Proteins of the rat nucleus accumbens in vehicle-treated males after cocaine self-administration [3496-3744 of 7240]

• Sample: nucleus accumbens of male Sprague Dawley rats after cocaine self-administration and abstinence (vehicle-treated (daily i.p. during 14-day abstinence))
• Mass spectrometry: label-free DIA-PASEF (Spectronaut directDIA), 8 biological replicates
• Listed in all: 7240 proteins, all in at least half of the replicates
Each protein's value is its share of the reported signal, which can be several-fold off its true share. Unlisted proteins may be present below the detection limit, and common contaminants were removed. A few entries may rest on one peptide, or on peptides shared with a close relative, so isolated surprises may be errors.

| gene | protein id | name | amount (ppm) | found in |
| --- | --- | --- | --- | --- |
| Rapgef6 | A0A8I5YCN5 | Rap guanine nucleotide exchange factor 6 | 49 | 8/8 |
| Mrpl2 | Q498T4 | Large ribosomal subunit protein uL2m | 49 | 8/8 |
| Epha7 | P54759 | Ephrin type-A receptor 7 | 49 | 8/8 |
| Snap47 | Q6P6S0 | Synaptosomal-associated protein 47 | 49 | 8/8 |
| Pecr | Q9WVK3 | Peroxisomal trans-2-enoyl-CoA reductase | 49 | 8/8 |
| Dhrs7 | D4A0T8 | Dehydrogenase/reductase 7 | 49 | 8/8 |
| Pomgnt2 | Q5NDF0 | Protein O-linked-mannose beta-1,4-N-acetylglucosaminyltransferase 2 | 49 | 8/8 |
| Syap1 | F7F350 | Synapse associated protein 1 | 49 | 8/8 |
| Celsr3 | O88278 | Cadherin EGF LAG seven-pass G-type receptor 3 | 49 | 8/8 |
| Mapk9 | P49186 | Mitogen-activated protein kinase 9 | 49 | 8/8 |
| Sybu | A0A8I6A508 | Syntabulin | 49 | 8/8 |
| Uevld | A0A8I6ALM7 | UEV and lactate/malate dehyrogenase domains | 48 | 8/8 |
| Dpp7 | Q9EPB1 | Dipeptidyl peptidase 2 | 48 | 8/8 |
| Kcnj10 | P49655 | ATP-sensitive inward rectifier potassium channel 10 | 48 | 8/8 |
| Deptor | A0A8I6AIZ7 | DEP domain containing MTOR-interacting protein | 48 | 8/8 |
| C1qtnf4 | A6HN85 | C1q and TNF related 4 | 48 | 8/8 |
| Iglon5 | F1LVR0 | IgLON family member 5 | 48 | 8/8 |
| Chmp1a | A0A8I6GLB8 | Charged multivesicular body protein 1a | 48 | 8/8 |
| Frmd4b | A0A8I5ZRG3 | FERM domain containing 4B | 48 | 8/8 |
| Snrpd3 | A0A8I6AKJ4 | Small nuclear ribonucleoprotein Sm D3 | 48 | 8/8 |
| Eefsec | A0A8I6AN39 | Eukaryotic elongation factor, selenocysteine-tRNA-specific | 48 | 8/8 |
| Nqo1 | P05982 | NAD(P)H dehydrogenase [quinone] 1 | 48 | 8/8 |
| Emc10 | Q6AYH6 | ER membrane protein complex subunit 10 | 48 | 8/8 |
| Ap1s2 | A0A8I5ZVG9 | AP complex subunit sigma | 48 | 8/8 |
| Insr | A0A8I5ZMZ8 | Tyrosine-protein kinase receptor | 48 | 8/8 |
| Sf3a3 | Q4KLI7 | Splicing factor 3a, subunit 3 | 48 | 8/8 |
| Copb1 | P23514 | Coatomer subunit beta | 48 | 8/8 |
| Ddn | P50617 | Dendrin | 48 | 8/8 |
| Brcc3 | B2RYM5 | Lys-63-specific deubiquitinase BRCC36 | 48 | 8/8 |
| Sorbs3 | A0A8I5Y5L8 | Sorbin and SH3 domain containing 3 | 48 | 8/8 |
| S100a16 | A6J6P2 | S100 calcium binding protein A16 | 48 | 8/8 |
| Fnbp1l | Q2HWF0 | Formin-binding protein 1-like | 48 | 8/8 |
| Asmtl | A0A8I5ZM76 | Acetylserotonin O-methyltransferase-like | 48 | 8/8 |
| Hdac11 | B2GUW3 | Histone deacetylase 11 | 48 | 8/8 |
| Ythdc2 | A0A8I5ZKH1 | RNA helicase | 48 | 8/8 |
| Rps27l | P24051 | Small ribosomal subunit protein eS27-like | 48 | 8/8 |
| Carmil2 | A0A8I6A9C8 | Capping protein regulator and myosin 1 linker 2 | 48 | 8/8 |
| Sec14l1 | A0A8I5ZQG0 | SEC14-like lipid binding 1 | 48 | 8/8 |
| Xrcc6 | A0A8I5ZXI9 | X-ray repair cross complementing 6 | 48 | 8/8 |
| Synpr | A0A8I5ZK40 | Synaptoporin | 48 | 8/8 |
| Rbm8a | Q27W01 | RNA-binding protein 8A | 48 | 8/8 |
| Crbn | Q56AP7 | Protein cereblon | 48 | 8/8 |
| Cpm | D4A9Q5 | Carboxypeptidase M | 48 | 8/8 |
| Wdr11 | D3Z9L5 | WD repeat domain 11 | 48 | 8/8 |
| Shisa7 | A0A8I6ANL3 | Shisa family member 7 | 48 | 8/8 |
| Lpgat1 | F1LTX8 | Lysophosphatidylglycerol acyltransferase 1 | 48 | 8/8 |
| Asns | P49088 | Asparagine synthetase [glutamine-hydrolyzing] | 48 | 8/8 |
| Arl6ip4 | Q4V8I5 | ADP-ribosylation factor-like protein 6-interacting protein 4 | 48 | 8/8 |
| Nlgn2 | Q62888 | Neuroligin-2 | 48 | 8/8 |
| Ankmy2 | A0A0G2K8N6 | Ankyrin repeat and MYND domain containing 2 | 48 | 8/8 |
| Supv3l1 | Q5EBA1 | ATP-dependent RNA helicase SUPV3L1, mitochondrial | 48 | 8/8 |
| Rgs7bp | Q5FVH8 | Regulator of G-protein signaling 7-binding protein | 48 | 8/8 |
| Custos | Q5I034 | Protein CUSTOS | 48 | 8/8 |
| St3gal4 | A0A8I6AW14 | m7GpppX diphosphatase | 48 | 8/8 |
| Eif2b1 | Q64270 | Translation initiation factor eIF2B subunit alpha | 48 | 8/8 |
| Hax1 | Q7TSE9 | HCLS1-associated protein X-1 | 48 | 8/8 |
| Rnf25 | D3ZQ26 | Ring finger protein 25 | 48 | 8/8 |
| Camsap1 | D3Z8E6 | Calmodulin-regulated spectrin-associated protein 1 | 48 | 8/8 |
| Timm22 | Q9JKW1 | Mitochondrial import inner membrane translocase subunit Tim22 | 48 | 8/8 |
| Rps6ka5 | A0A8I6A7D1 | Ribosomal protein S6 kinase | 48 | 8/8 |
| Unc5a | A0A0G2JZN2 | Netrin receptor UNC5 | 48 | 8/8 |
| Nudt9 | Q5XIG0 | ADP-ribose pyrophosphatase, mitochondrial | 48 | 8/8 |
| Pip4k2c | G3V9W5 | Phosphatidylinositol 5-phosphate 4-kinase type-2 gamma | 48 | 8/8 |
| Lig3 | A0A096MKE9 | DNA ligase | 48 | 8/8 |
| Vamp4 | A0A096MJ99 | Vesicle-associated membrane protein 4 | 48 | 8/8 |
| Fxr2 | A0A8J8YNR6 | FMR1 autosomal homolog 2 | 48 | 8/8 |
| Cttnbp2nl | D4A8X8 | CTTNBP2 N-terminal like | 48 | 8/8 |
| Kcnip2 | Q9JM59 | A-type potassium channel modulatory protein KCNIP2 | 47 | 8/8 |
| Pcsk2 | P28841 | Neuroendocrine convertase 2 | 47 | 8/8 |
| Mtmr6 | A0A0G2JXT6 | Phosphatidylinositol-3,5-bisphosphate 3-phosphatase MTMR6 | 47 | 8/8 |
| Adam10 | Q10743 | Disintegrin and metalloproteinase domain-containing protein 10 | 47 | 8/8 |
| Chkb | O54783 | Choline/ethanolamine kinase | 47 | 8/8 |
| Gabra4 | P28471 | Gamma-aminobutyric acid receptor subunit alpha-4 | 47 | 8/8 |
| Dhodh | Q63707 | Dihydroorotate dehydrogenase (quinone), mitochondrial | 47 | 8/8 |
| Nup133 | A0A8I6A7P7 | Nucleoporin 133 | 47 | 8/8 |
| Kpna1 | P83953 | Importin subunit alpha-5 | 47 | 8/8 |
| Arhgap39 | A0A8I5Y0P2 | Rho GTPase activating protein 39 | 47 | 8/8 |
| Ahnak | A0A0G2JUA5 | AHNAK nucleoprotein | 47 | 8/8 |
| Nrp2 | O35276 | Neuropilin-2 | 47 | 8/8 |
| Xpo5 | A0A8I6AKL8 | Exportin 5 | 47 | 8/8 |
| Arfgap3 | Q4KLN7 | ADP-ribosylation factor GTPase-activating protein 3 | 47 | 8/8 |
| Nkiras1 | A0A8I6APQ3 | NFKB inhibitor interacting Ras-like 1 | 47 | 8/8 |
| Akt1s1 | D3ZH75 | AKT1 substrate 1 | 47 | 8/8 |
| Ttbk1 | A0A0G2JTK1 | Tau tubulin kinase 1 | 47 | 8/8 |
| Cpne8 | B5DEX3 | Copine 8 | 47 | 8/8 |
| Sema7a | D3ZQP6 | Semaphorin 7A (John Milton Hagen blood group) | 47 | 8/8 |
| Stk38 | A0A0U1RS40 | Serine/threonine kinase 38 | 47 | 8/8 |
| Usp9y | A0A1B0GWT2 | ubiquitinyl hydrolase 1 | 47 | 8/8 |
| Anpep | P15684 | Aminopeptidase N | 47 | 8/8 |
| Atg5 | Q3MQ06 | Autophagy protein 5 | 47 | 8/8 |
| Rab2b | A6KEG9 | RAB2B, member RAS oncogene family | 47 | 8/8 |
| Gmds | Q3MHS7 | GDP-mannose 4,6-dehydratase | 47 | 8/8 |
| Prkg1 | A0A8I6A9E8 | cGMP-dependent protein kinase | 47 | 8/8 |
| Phka1 | A0A096MJF7 | Phosphorylase b kinase regulatory subunit | 47 | 8/8 |
| Cnksr2 | Q9Z1T4 | Connector enhancer of kinase suppressor of ras 2 | 47 | 8/8 |
| Yes1 | F1LM93 | Tyrosine-protein kinase Yes | 47 | 8/8 |
| Atcay | Q1M168 | Caytaxin | 47 | 8/8 |
| Mydgf | A0A8I5ZTQ0 | Myeloid-derived growth factor | 47 | 8/8 |
| Nutf2 | P61972 | Nuclear transport factor 2 | 47 | 8/8 |
| Abcc8 | Q09429 | ATP-binding cassette sub-family C member 8 | 47 | 8/8 |
| Rrm2b | D4ADQ1 | Ribonucleotide reductase regulatory TP53 inducible subunit M2B | 47 | 8/8 |
| Taco1 | B2RYT9 | Translational activator of cytochrome c oxidase 1 | 47 | 8/8 |
| Faf1 | A0A8I6A189 | Fas associated factor 1 | 47 | 8/8 |
| Tmem205 | D3ZJZ0 | Transmembrane protein 205 | 47 | 8/8 |
| Snrpb2 | A0A8I6GAM2 | Small nuclear ribonucleoprotein polypeptide B2 | 47 | 8/8 |
| Akap7 | Q6JP77 | A-kinase anchor protein 7 isoforms delta and gamma | 47 | 8/8 |
| Tacc2 | A0A0G2JTE3 | Transforming, acidic coiled-coil containing protein 2 | 47 | 8/8 |
| Tor1aip1 | Q5PQX1 | Torsin-1A-interacting protein 1 | 47 | 8/8 |
| Snrpd1 | A6KNE7 | Small nuclear ribonucleoprotein Sm D1 | 47 | 8/8 |
| Lysmd1 | Q5HZA4 | LysM and putative peptidoglycan-binding domain-containing protein 1 | 47 | 8/8 |
| Kcna6 | P17659 | Potassium voltage-gated channel subfamily A member 6 | 47 | 8/8 |
| Sema4a | F7F3I7 | Semaphorin 4A | 47 | 8/8 |
| Tomm40 | G3V8F5 | Mitochondrial import receptor subunit TOM40 homolog | 47 | 8/8 |
| Inf2 | E9PT22 | Inverted formin 2 | 47 | 8/8 |
| Trappc11 | A0A0G2K1K5 | Trafficking protein particle complex subunit 11 | 47 | 8/8 |
| Srxn1 | A0A8I5ZLX4 | Sulfiredoxin 1 | 47 | 8/8 |
| Slc25a5-ps9 | A0A8I6A075 | ADP/ATP translocase | 47 | 8/8 |
| Gsdmd | A0A096MJ11 | Gasdermin D | 47 | 8/8 |
| Sos1 | D4A3T0 | SOS Ras/Rac guanine nucleotide exchange factor 1 | 47 | 8/8 |
| Exosc1 | M0R5B6 | Exosome component 1 | 46 | 8/8 |
| Eno3 | P15429 | Beta-enolase | 46 | 8/8 |
| Erbin | A0A8I5ZWX2 | Erbb2 interacting protein | 46 | 8/8 |
| Syt5 | P47861 | Synaptotagmin-5 | 46 | 8/8 |
| Gpkow | G3V8Z3 | G-patch domain and KOW motifs-containing protein | 46 | 8/8 |
| Rtraf | F7EMB2 | RNA transcription, translation and transport factor protein | 46 | 8/8 |
| Dctn6 | A0A8I6A6N2 | Dynactin subunit 6 | 46 | 8/8 |
| Crat | Q704S8 | Carnitine O-acetyltransferase | 46 | 8/8 |
| Reps1 | A0A0G2JZY3 | RALBP1 associated Eps domain containing 1 | 46 | 8/8 |
| Appl2 | B4F779 | DCC-interacting protein 13-beta | 46 | 8/8 |
| Gde1 | Q9JL55 | Glycerophosphodiester phosphodiesterase 1 | 46 | 8/8 |
| Tapt1 | A0A8I6A632 | Transmembrane anterior posterior transformation 1 | 46 | 8/8 |
| Pik3c3 | O88763 | Phosphatidylinositol 3-kinase catalytic subunit type 3 | 46 | 8/8 |
| Efnb3 | G3V7D4 | Ephrin B3 | 46 | 8/8 |
| Tcaf1 | D3Z8A4 | TRPM8 channel-associated factor 1 | 46 | 8/8 |
| Sdc3 | P33671 | Syndecan-3 | 46 | 8/8 |
| Lias | Q5XIH4 | Lipoyl synthase, mitochondrial | 46 | 8/8 |
| Cbarp | F1MAS1 | CACN subunit beta associated regulatory protein | 46 | 8/8 |
| Lactb2 | Q561R9 | Endoribonuclease LACTB2 | 46 | 8/8 |
| Klhl36 | Q66HD2 | Kelch-like protein 36 | 46 | 7/8 |
| Kat5 | Q99MK2 | Histone acetyltransferase KAT5 | 46 | 8/8 |
| Csmd1 | E9PT92 | CUB and Sushi multiple domains 1 | 46 | 8/8 |
| Cygb | Q921A4 | Cytoglobin | 46 | 8/8 |
| Anxa1 | P07150 | Annexin A1 | 46 | 8/8 |
| Reep3 | A0A8I5ZZG2 | Receptor expression-enhancing protein | 46 | 8/8 |
| Ormdl3 | Q6QI25 | ORM1-like protein 3 | 46 | 8/8 |
| Paox | A0A8I6AEP5 | Polyamine oxidase | 46 | 8/8 |
| Psmf1 | Q5XIU5 | Proteasome inhibitor PI31 subunit | 46 | 8/8 |
| Txndc15 | Q5BJT4 | Thioredoxin domain-containing protein 15 | 46 | 8/8 |
| Rab8b | P70550 | Ras-related protein Rab-8B | 46 | 8/8 |
| Fmn2 | A0A8I5ZQT5 | Formin 2 | 46 | 8/8 |
| Pnpt1 | G3V6G7 | polyribonucleotide nucleotidyltransferase | 46 | 8/8 |
| Doc2a | P70611 | Double C2-like domain-containing protein alpha | 46 | 8/8 |
| Chd4 | E9PU01 | DNA helicase | 46 | 8/8 |
| Q6MG12 | Q6MG12 | Uncharacterized protein C6orf136 homolog | 46 | 8/8 |
| Slc6a7 | P28573 | Sodium-dependent proline transporter | 46 | 8/8 |
| Ptprj | A0A8I6GK94 | protein-tyrosine-phosphatase | 46 | 8/8 |
| Akt1 | P47196 | RAC-alpha serine/threonine-protein kinase | 46 | 8/8 |
| Plxna3 | D3ZPX4 | Plexin-A3 | 46 | 8/8 |
| Arhgef11 | A0A8I5ZXJ6 | Rho guanine nucleotide exchange factor 11 | 46 | 8/8 |
| Chmp3 | Q8CGS4 | Charged multivesicular body protein 3 | 46 | 8/8 |
| Eef1e1 | B2RYN3 | Eukaryotic translation elongation factor 1 epsilon 1 | 46 | 8/8 |
| Ddx19a | A0A8J8Y6U2 | RNA helicase | 46 | 8/8 |
| Ppil2 | A0A8I6ARD8 | Peptidylprolyl isomerase like 2 | 46 | 8/8 |
| Snapin | P60192 | SNARE-associated protein Snapin | 46 | 8/8 |
| Rbbp7 | A0A8I6AQI0 | RB binding protein 4, chromatin remodeling factor | 46 | 8/8 |
| Smad3 | P84025 | Mothers against decapentaplegic homolog 3 | 46 | 8/8 |
| Mrrf | Q5RKI9 | Ribosome-recycling factor, mitochondrial | 46 | 8/8 |
| Erg28 | D3ZBN4 | Ergosterol biosynthesis 28 homolog | 46 | 8/8 |
| Rnd2 | Q5HZE6 | Rho family GTPase 2 | 46 | 7/8 |
| Chrm1 | P08482 | Muscarinic acetylcholine receptor M1 | 46 | 8/8 |
| Nup62 | P17955 | Nuclear pore glycoprotein p62 | 46 | 8/8 |
| Arl8a | D3ZPP2 | ADP-ribosylation factor like GTPase 8A | 46 | 8/8 |
| Ace | P47820 | Angiotensin-converting enzyme | 46 | 8/8 |
| Gab1 | D3ZAL7 | GRB2-associated binding protein 1 | 46 | 8/8 |
| Cntnap4 | F1M3J7 | Contactin associated protein family member 4 | 46 | 8/8 |
| Cpsf7 | Q5XI29 | Cleavage and polyadenylation specificity factor subunit 7 | 45 | 8/8 |
| Ecel1 | A0A8I6AM70 | Endothelin converting enzyme-like 1 | 45 | 8/8 |
| Wnk2 | A0A0G2KAS8 | non-specific serine/threonine protein kinase | 45 | 8/8 |
| Itm2c | Q5PQL7 | Integral membrane protein 2C | 45 | 8/8 |
| Cdc16 | Q4V884 | Cell division cycle 16 | 45 | 8/8 |
| Fcho1 | D3ZIM5 | FCH and mu domain containing endocytic adaptor 1 | 45 | 8/8 |
| Stx4 | Q08850 | Syntaxin-4 | 45 | 8/8 |
| Rpl32 | P62912 | Large ribosomal subunit protein eL32 | 45 | 8/8 |
| Fxyd6 | A0A0G2K1I7 | FXYD domain-containing ion transport regulator | 45 | 7/8 |
| Prmt3 | O70467 | Protein arginine N-methyltransferase 3 | 45 | 8/8 |
| Gigyf2 | A0A096MKC0 | GRB10 interacting GYF protein 2 | 45 | 8/8 |
| Dmac2l | Q5XIM4 | ATP synthase subunit s, mitochondrial | 45 | 8/8 |
| Syt17 | Q62807 | Synaptotagmin-17 | 45 | 8/8 |
| Atxn2 | A0A8I6GHJ9 | Ataxin 2 | 45 | 8/8 |
| Ttc1 | Q66H09 | Tetratricopeptide repeat domain 1 | 45 | 8/8 |
| Rft1 | A0A8I5YBU4 | Protein RFT1 homolog | 45 | 8/8 |
| Tax1bp3 | A0A1W2Q5Z6 | Tax1 binding protein 3 | 45 | 8/8 |
| Slitrk4 | A0A8I6AET5 | SLIT and NTRK-like family, member 4 | 45 | 8/8 |
| Rock1 | Q63644 | Rho-associated protein kinase 1 | 45 | 8/8 |
| Timm9 | Q9WV97 | Mitochondrial import inner membrane translocase subunit Tim9 | 45 | 8/8 |
| Fdx1 | P24483 | Adrenodoxin, mitochondrial | 45 | 8/8 |
| Vps53 | A0A8I5ZUQ6 | Vacuolar protein sorting-associated protein 53 homolog | 45 | 8/8 |
| Fam193b | A0A8I6A731 | Family with sequence similarity 193, member B | 45 | 8/8 |
| Chmp7 | D4A7H9 | Charged multivesicular body protein 7 | 45 | 8/8 |
| Lpcat4 | D3ZR52 | Lysophosphatidylcholine acyltransferase 4 | 45 | 8/8 |
| Lyrm4 | D3ZYM7 | LYR motif containing 4 | 45 | 8/8 |
| Tmem259 | F1LPC5 | Transmembrane protein 259 | 45 | 8/8 |
| Tmem106b | Q6AYA5 | Transmembrane protein 106B | 45 | 8/8 |
| Lamp5 | Q5PPI4 | Lysosome-associated membrane glycoprotein 5 | 45 | 8/8 |
| Ctsz | Q9R1T3 | Cathepsin Z | 45 | 8/8 |
| Snx32 | F1LU14 | Sorting nexin | 45 | 8/8 |
| Mtrfr | F1LWN5 | Mitochondrial translation release factor in rescue | 45 | 8/8 |
| Slc18a3 | Q62666 | Vesicular acetylcholine transporter | 45 | 8/8 |
| Cpamd8 | A0A8I5ZW14 | C3 and PZP-like, alpha-2-macroglobulin domain containing 8 | 45 | 8/8 |
| Rgs8 | P49804 | Regulator of G-protein signaling 8 | 45 | 8/8 |
| Lrrc40 | G3V7I7 | Leucine rich repeat containing 40 | 45 | 8/8 |
| Atpaf1 | D3ZY50 | ATP synthase mitochondrial F1 complex assembly factor 1 | 45 | 8/8 |
| Eif4g3 | A0A8I6APR0 | Eukaryotic translation initiation factor 4 gamma, 3 | 45 | 8/8 |
| Eif3f | D4AC36 | Eukaryotic translation initiation factor 3 subunit F | 45 | 8/8 |
| Hdgfl2 | Q925G1 | Hepatoma-derived growth factor-related protein 2 | 45 | 8/8 |
| Otud6b | A0A1W2Q6D9 | ubiquitinyl hydrolase 1 | 45 | 8/8 |
| Rbm17 | Q6AY02 | Splicing factor 45 | 45 | 8/8 |
| Ebp | Q9JJ46 | 3-beta-hydroxysteroid-Delta(8),Delta(7)-isomerase | 45 | 8/8 |
| Pde9a | Q8QZV1 | High affinity cGMP-specific 3',5'-cyclic phosphodiesterase 9A | 45 | 7/8 |
| Serpinb9 | Q6AYF8 | Serpin family B member 9 | 45 | 8/8 |
| Lpcat1 | Q1HAQ0 | Lysophosphatidylcholine acyltransferase 1 | 45 | 8/8 |
| Tm9sf2 | Q66HG5 | Transmembrane 9 superfamily member 2 | 45 | 8/8 |
| Ecpas | A0A8I6AH81 | Ecm29 proteasome adaptor and scaffold | 45 | 8/8 |
| Cul1 | F7FMJ3 | Cullin 1 | 45 | 8/8 |
| Slc9a1 | P26431 | Sodium/hydrogen exchanger 1 | 45 | 8/8 |
| Abl2 | A0A8I5ZXU9 | Tyrosine-protein kinase | 45 | 8/8 |
| Nudcd2 | Q5M823 | NudC domain-containing protein 2 | 45 | 8/8 |
| Cbr4 | Q7TS56 | 3-oxoacyl-[acyl-carrier-protein] reductase | 45 | 8/8 |
| Fgfr1op2 | Q6TA25 | FGFR1 oncogene partner 2 homolog | 45 | 8/8 |
| Slc9a7 | D3ZCI2 | Sodium/hydrogen exchanger | 45 | 8/8 |
| Smc3 | F1LQB2 | Structural maintenance of chromosomes protein | 45 | 8/8 |
| Snx17 | Q6AYS6 | Sorting nexin-17 | 45 | 8/8 |
| Ppox | D3ZVN7 | Amine oxidase | 45 | 8/8 |
| Sco1 | G3V985 | Synthesis of cytochrome C oxidase 1 | 45 | 8/8 |
| Sec62 | A0A8I6A8V9 | Translocation protein SEC62 | 45 | 8/8 |
| Cdkl5 | A0A8I6A725 | Cyclin-dependent kinase-like 5 | 45 | 8/8 |
| Eif5b | B2GUV7 | Eukaryotic translation initiation factor 5B | 45 | 8/8 |
| Sirt3 | A0A8I5XWT5 | Sirtuin 3 | 44 | 8/8 |
| Trim46 | A0A0G2JXN2 | Tripartite motif-containing protein 46 | 44 | 8/8 |
| Msi2 | A0A8I6AQW7 | Musashi RNA-binding protein 2 | 44 | 8/8 |
| Trappc1 | Q2KMM2 | Trafficking protein particle complex subunit 1 | 44 | 8/8 |
| Homer2 | O88801 | Homer protein homolog 2 | 44 | 8/8 |
| Gca | A0A8I5ZL87 | Grancalcin | 44 | 8/8 |
| Txnl4a | D3ZSW5 | Thioredoxin-like protein | 44 | 8/8 |
| Stt3b | B2RYD7 | dolichyl-diphosphooligosaccharide--protein glycotransferase | 44 | 8/8 |
| Ntrk2 | Q63604 | BDNF/NT-3 growth factors receptor | 44 | 8/8 |
| Ttll12 | D4A1Q9 | Tubulin tyrosine ligase like 12 | 44 | 8/8 |
| Abraxas2 | D4A415 | Abraxas 2, BRISC complex subunit | 44 | 8/8 |
| Kiaa1671 | A0A0G2JZ88 | RIKEN cDNA 2900026A02 gene | 44 | 8/8 |